# Equus caballus ITIH5 Inter-alpha-trypsin inhibitor heavy chain 5

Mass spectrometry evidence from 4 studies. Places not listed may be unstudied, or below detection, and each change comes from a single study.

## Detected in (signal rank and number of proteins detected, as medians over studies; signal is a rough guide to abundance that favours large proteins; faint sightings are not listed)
  superficial digital flexor tendon | rank 580 of 4600 (1 study)
  common digital extensor tendon | rank 720 of 3800 (1 study)
  deep digital flexor tendon | rank 740 of 3900 (1 study)
  left ventricle | rank 1600 of 4500 (1 study)
  right ventricle | rank 1700 of 4600 (1 study)
  right atrium | rank 2000 of 4800 (1 study)
  left atrium | rank 1800 of 3500 (2 studies, 1500 to 2100)
  articular cartilage | rank 1900 of 3000 (1 study)